**Isoaspartyl peptidase/L-asparaginase (ASRGL1), Homo sapiens [Q7L266] (entries 1 to 207 of 415)**

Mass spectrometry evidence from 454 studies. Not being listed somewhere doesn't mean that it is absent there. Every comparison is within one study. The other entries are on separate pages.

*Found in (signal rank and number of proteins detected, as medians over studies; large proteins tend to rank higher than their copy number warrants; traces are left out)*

- sperm; no. 100 of 2600 (9 studies, middle half 48 to 200)
- endometrial organoids; no. 130 of 1100 (1 study)
- endometrium; no. 260 of 4000 (1 study)
- K029A cells; no. 540 of 6600 (1 study)
- IGROV1 cells; no. 480 of 5200 (1 study)
- seminal plasma; no. 200 of 780 (1 study)
- semen; no. 270 of 1300 (2 studies, 200 to 330)
- substantia nigra; no. 450 of 3200 (4 studies, 350 to 790)
- dorsolateral prefrontal cortex; no. 430 of 2800 (1 study)
- motor cortex; no. 510 of 3000 (1 study)
- maternal-fetal contact region; no. 340 of 1200 (1 study)
- mammary xenograft tumor (Homo sapiens with Mus musculus); no. 890 of 8100 (1 study)
- prostate tumor orthograft (Homo sapiens with Mus musculus); no. 540 of 3000 (1 study)
- uterine fluid; no. 540 of 2400 (1 study)
- cerebral cortex; no. 880 of 5500 (5 studies, 640 to 1300)
- naive pluripotent stem cells; no. 790 of 4300 (1 study)
- testis; no. 750 of 3900 (2 studies, 670 to 840)
- prefrontal cortex; no. 860 of 5100 (2 studies, 240 to 1500)
- medulloblastoma tumor; no. 1100 of 8300 (1 study)
- COR-L24 cells; no. 1200 of 8500 (1 study)
- tumor; no. 1000 of 6200 (1 study)
- NCI-H660 cells; no. 1300 of 9500 (1 study)
- double-positive cells; no. 1000 of 5800 (1 study)
- hippocampus; no. 910 of 4100 (4 studies, 760 to 1500)
- VL-17A cells; no. 1100 of 6100 (1 study)
- medulla oblongata; no. 770 of 2900 (1 study)
- frontal cortex; no. 860 of 3500 (6 studies, 400 to 1200)
- kidney cortex; no. 1000 of 4600 (2 studies, 900 to 1100)
- SK-OV-3 cells; no. 950 of 3900 (5 studies, 200 to 2200)
- telencephalic organoids; no. 1200 of 5900 (1 study)
- cerebellar cortex; no. 600 of 1500 (1 study)
- Merkel cell carcinoma xenograft tumor (Homo sapiens with Mus musculus); no. 1600 of 11000 (1 study)
- trophectoderm-like cells; no. 1500 of 8600 (1 study)
- premotor cortex; no. 960 of 3700 (1 study)
- neurons; no. 1200 of 5800 (1 study)
- occipital cortex; no. 1000 of 3800 (1 study)
- white matter; no. 1000 of 3600 (3 studies, 690 to 1000)
- KURAMOCHI cells; no. 1200 of 5100 (1 study)
- hepatocyte-like cells; no. 960 of 3300 (1 study)
- medulloblastoma; no. 1500 of 7700 (2 studies, 1100 to 1900)
- SK-BR-3 cells; no. 1300 of 5700 (2 studies, 1000 to 1600)
- HEK293 Flp-In cells; no. 1600 of 8400 (1 study)
- blastocyst; no. 1300 of 5800 (1 study)
- RMG-1 cells; no. 890 of 2500 (1 study)
- dentate gyrus; no. 1300 of 4900 (1 study)
- nasal secretions; no. 680 of 1400 (1 study)
- parietal cortex; no. 1100 of 3700 (1 study)
- Ishikawa cells; no. 1400 of 5400 (2 studies, 1100 to 1600)
- amygdala; no. 790 of 1700 (1 study)
- kidney tubulointerstitium; no. 1600 of 6800 (1 study)
- TT cells; no. 1800 of 8100 (1 study)
- neural progenitor cells; no. 1700 of 7300 (3 studies, 1000 to 4900)
- iPSC-derived dopaminergic neurons; no. 1900 of 8800 (1 study)
- SK-MEL-28 cells; no. 2100 of 11000 (1 study)
- SKOV3-IP1 cells; no. 1600 of 6300 (1 study)
- 451Lu cells; no. 1300 of 4000 (1 study)
- perirhinal cortex; no. 1500 of 4900 (1 study)
- olfactory bulb; no. 1200 of 3000 (2 studies, 590 to 1700)
- temporal lobe; no. 1300 of 3800 (1 study)
- entorhinal cortex; no. 1500 of 4800 (1 study)
- kidney tubules; no. 1500 of 5000 (1 study)
- blood platelets; no. 1400 of 4100 (1 study)
- brain; no. 1500 of 4700 (5 studies, 300 to 2000)
- cerebellum; no. 1400 of 3700 (5 studies, 1000 to 2100)
- hippocampal graft (Homo sapiens with Mus musculus); no. 2000 of 7600 (1 study)
- PeTa cells; no. 1400 of 3700 (1 study)
- CA1 region of hippocampus; no. 1700 of 5300 (1 study)
- KARPAS-45 cells; no. 1300 of 3400 (1 study)
- ovarian carcinoma; no. 1500 of 4400 (1 study)
- high-grade glioma; no. 1600 of 4600 (1 study)
- meninges; no. 1100 of 2400 (1 study)
- WaGa cells (Homo sapiens with Merkel cell polyomavirus); no. 1600 of 4200 (1 study)
- Jurkat cells; no. 1900 of 6200 (17 studies, middle half 1600 to 2900)
- urine; no. 1200 of 2300 (2 studies, 1100 to 1400)
- glioblastoma tumor; no. 1400 of 3100 (1 study)
- monocytes; no. 1500 of 3400 (2 studies, 1300 to 1700)
- brainstem; no. 1600 of 4000 (1 study)
- exocrine pancreas; no. 2100 of 6700 (1 study)
- kidney; no. 1400 of 3200 (7 studies, 810 to 3200)
- ovarian tumor; no. 2200 of 7300 (3 studies, 310 to 2500)
- induced hepatocytes; no. 2000 of 5900 (1 study)
- MDA-MB-468 cells; no. 2000 of 5600 (3 studies, 1300 to 3600)
- MDA-MB-415 cells; no. 1700 of 4000 (1 study)
- MKL-1 cells (Homo sapiens with Merkel cell polyomavirus); no. 1700 of 3900 (1 study)
- iPSC-derived retinal pigment epithelium; no. 2300 of 7600 (1 study)
- PEER cells; no. 1600 of 3400 (1 study)
- frontal lobe; no. 1500 of 3000 (1 study)
- MOLT-4 cells; no. 2000 of 5600 (2 studies, 1900 to 2100)
- blood neutrophils; no. 1700 of 4000 (6 studies, 770 to 2500)
- neutrophils; no. 1700 of 3900 (2 studies)
- NB4 cells; no. 1700 of 3800 (1 study)
- LS174T cells; no. 1600 of 3500 (1 study)
- neural stem cells; no. 2600 of 8400 (2 studies, 2300 to 2900)
- induced neurons; no. 2300 of 6700 (4 studies, 1200 to 5000)
- circulating osteoprogenitor cells; no. 1500 of 2900 (1 study)
- prostate cancer cells; no. 2900 of 9600 (1 study)
- NUGC cells; no. 1400 of 2200 (1 study)
- diffuse intrinsic pontine glioma cells; no. 1500 of 2600 (1 study)
- BE(2)-C cells; no. 1700 of 3500 (1 study)
- NT2 cells; no. 2300 of 6100 (2 studies, 1100 to 3500)
- differentiated neurons; no. 1700 of 3200 (1 study)
- QBI-293 cells; no. 2500 of 7000 (1 study)
- colorectal tumor; no. 3000 of 10000 (1 study)
- HepG2 cells; no. 2500 of 7000 (16 studies, middle half 1900 to 3500)
- CHLA-266 cells; no. 1600 of 2700 (1 study)
- cerebral organoids; no. 2400 of 6500 (6 studies, 1500 to 3200)
- 2102Ep cells; no. 1700 of 3200 (1 study)
- SUP-T1 cells; no. 1800 of 3100 (1 study)
- HAP1 cells; no. 2600 of 7100 (10 studies, middle half 2100 to 3100)
- cardiac organoids; no. 2600 of 6600 (1 study)
- LX-2 cells; no. 2800 of 7300 (2 studies, 1200 to 4400)
- nasal epithelium ALI culture (Homo sapiens with Severe acute respiratory syndrome coronavirus 2); no. 2100 of 4300 (1 study)
- transplanted colon organoids; no. 2200 of 4700 (1 study)
- NIH:OVCAR-3 cells; no. 2300 of 4900 (1 study)
- nasal epithelium ALI culture; no. 2200 of 4300 (1 study)
- pancreatic islets; no. 2400 of 5200 (2 studies, 2200 to 2600)
- teratoma; no. 1900 of 3400 (1 study)
- cortical organoids; no. 2300 of 4900 (3 studies, 1800 to 3400)
- Flp-In 293 cells; no. 3000 of 7700 (1 study)
- stem cell-derived islets; no. 2300 of 4700 (1 study)
- neural stem cell spheroids; no. 1800 of 2600 (1 study)
- SW48 cells; no. 2000 of 3400 (1 study)
- HPB-ALL cells; no. 2000 of 3200 (1 study)
- PL-21 cells; no. 2600 of 5700 (1 study)
- iPSC-derived neural cells; no. 3200 of 8300 (1 study)
- liver endothelial cells; no. 3200 of 8400 (1 study)
- HMC3 cells; no. 3200 of 8200 (1 study)
- monocyte-derived macrophages; no. 2700 of 5700 (5 studies, 1300 to 3200)
- iPSC-derived midbrain dopaminergic neurons; no. 2900 of 6800 (2 studies, 2500 to 3300)
- HepAD38 cells; no. 2400 of 4400 (1 study)
- lung; no. 3100 of 7300 (4 studies, 2300 to 3700)
- NBL-S cells; no. 2200 of 3900 (1 study)
- brain organoids (Homo sapiens with Oropouche virus); no. 2600 of 5200 (1 study)
- HEK293T cells; no. 2900 of 6300 (27 studies, middle half 2100 to 3300)
- iPSC-derived cortical neurons; no. 2700 of 5500 (2 studies, 2600 to 2800)
- iPSC-derived neurons; no. 3100 of 6900 (5 studies, 2300 to 5600)
- 22Rv1 cells; no. 2700 of 5200 (5 studies, 1400 to 4600)
- differentiated neural progenitor cells; no. 2900 of 5900 (1 study)
- colon cancer cells; no. 2900 of 6100 (1 study)
- Purkinje cells; no. 2200 of 3400 (1 study)
- pluripotent stem cell-derived neurons; no. 2400 of 4100 (1 study)
- glioblastoma cells; no. 3100 of 6800 (2 studies, 2600 to 3700)
- IMR-32 cells; no. 2100 of 3200 (1 study)
- T-ALL cells; no. 3300 of 7500 (1 study)
- SK-N-BE(2) cells; no. 3100 of 6600 (2 studies, 2900 to 3300)
- HEK293 cells; no. 3200 of 7000 (25 studies, middle half 2700 to 3500)
- LOUCY cells; no. 2300 of 3600 (1 study)
- VCaP cells; no. 3100 of 6300 (2 studies, 2700 to 3500)
- CCRF-CEM cells; no. 2300 of 3600 (1 study)
- HEK293A cells; no. 2600 of 4400 (1 study)
- colon; no. 2600 of 4600 (2 studies, 2400 to 2800)
- retinal pigment epithelium; no. 3300 of 7100 (1 study)
- JHOC-5 cells; no. 2800 of 5100 (1 study)
- hESC-derived organoids; no. 3300 of 7200 (1 study)
- hepatic progenitor cells; no. 2300 of 3400 (1 study)
- kidney organoids; no. 2300 of 3500 (1 study)
- endothelial colony forming cells; no. 3600 of 8300 (1 study)
- mobilized peripheral blood CD34+ cells; no. 3700 of 8300 (1 study)
- HUVEC; no. 3700 of 8500 (3 studies, 3300 to 4600)
- H4 neuroglioma cells; no. 2400 of 3500 (1 study)
- A1847 cells; no. 2700 of 4400 (1 study)
- BeWo b30 cells; no. 2600 of 4000 (1 study)
- Flp-In T-REx 293 cells; no. 3700 of 8300 (1 study)
- umbilical vein endothelial cells; no. 3200 of 5900 (3 studies, 2600 to 4600)
- K562 cells; no. 3400 of 6800 (4 studies, 2300 to 4900)
- Panc-1 cells; no. 3400 of 6600 (5 studies, 2600 to 4900)
- A549 cells (Homo sapiens with Simian adenovirus Y25 with Severe acute respiratory syndrome coronavirus 2); no. 3300 of 6400 (1 study)
- embryonic stem cells; no. 3800 of 8100 (4 studies, 2200 to 4700)
- colon goblet cells; no. 3400 of 6800 (1 study)
- SW1463 cells; no. 3900 of 8600 (1 study)
- OVSAHO cells; no. 3000 of 5000 (1 study)
- MDA-MB-231-LM2 cells; no. 3100 of 5600 (1 study)
- MCF10A cells; no. 2700 of 4100 (2 studies, 1800 to 3600)
- DAOY cells; no. 3200 of 5900 (2 studies, 2600 to 3900)
- macrophages; no. 2600 of 3900 (1 study)
- HUVEC-CS cells; no. 3300 of 5900 (1 study)
- LGG275 astrocytoma cells; no. 3100 of 5300 (1 study)
- HCT116 cells; no. 3300 of 5900 (20 studies, middle half 2600 to 3600)
- A549-ACE2 cells (Homo sapiens with Severe acute respiratory syndrome coronavirus 2); no. 3100 of 5200 (1 study)
- CaOV3 cells; no. 3100 of 5000 (1 study)
- MAST109 cells; no. 4000 of 8700 (1 study)
- RKO cells; no. 3300 of 5900 (1 study)
- renal proximal tubular epithelial cells (Homo sapiens with BK polyomavirus); no. 3800 of 7500 (1 study)
- cardiac endothelial cells; no. 4000 of 8400 (1 study)
- SK-N-BE(2) cells (Homo sapiens with Human alphaherpesvirus 3); no. 3300 of 5600 (1 study)
- lung endothelial cells; no. 4000 of 8500 (1 study)
- renal proximal tubular epithelial cells; no. 3800 of 7500 (1 study)
- CD34+ hematopoietic stem/progenitor cells; no. 3700 of 7000 (1 study)
- iPSC-derived neuronal cells; no. 3800 of 7600 (1 study)
- 293T cells (Homo sapiens with Severe acute respiratory syndrome coronavirus 2); no. 3800 of 7600 (1 study)
- 293T cells; no. 3800 of 7600 (1 study)
- A549-ACE2 cells; no. 3200 of 5100 (1 study)
- low-grade serous ovarian carcinoma cell lines; no. 3300 of 5500 (1 study)
- NT2-D1 cells; no. 3100 of 4800 (1 study)
- Huh7 cells (Homo sapiens with Severe acute respiratory syndrome coronavirus 2); no. 3400 of 5900 (2 studies, 1800 to 5000)
- SaOS-2 cells; no. 3300 of 5400 (2 studies, 1800 to 4700)
- Huh7 cells; no. 4000 of 7900 (6 studies, 3300 to 5000)
- breast tumor; no. 3700 of 6700 (1 study)
- DU145 cells; no. 3600 of 6200 (2 studies, 3200 to 3900)
- kidney endothelial cells; no. 4200 of 8500 (1 study)
- MM.1S cells; no. 3800 of 6900 (4 studies, 2800 to 5100)
- THP-1 macrophages; no. 3200 of 4900 (1 study)
- OVCAR-8 cells; no. 3700 of 6600 (1 study)
- A549 cells; no. 3900 of 7400 (10 studies, middle half 3600 to 4400)
- LNCaP cells; no. 3700 of 6400 (2 studies, 3000 to 4400)
- T-REx-293 cells; no. 4400 of 8900 (1 study)
- HEK293T cells (Homo sapiens with Severe acute respiratory syndrome coronavirus 2); no. 3400 of 5200 (1 study)